# NCU01997 – ABC transporter in Neurospora crassa

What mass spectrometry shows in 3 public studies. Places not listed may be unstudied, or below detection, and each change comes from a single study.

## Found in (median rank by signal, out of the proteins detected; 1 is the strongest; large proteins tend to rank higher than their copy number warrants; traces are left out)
* cultured cells  rank 1600 of 3200 (2 studies, 1400 to 1800)
* conidia  rank 1800 of 3600 (1 study)
* mycelium  rank 2300 of 3600 (1 study)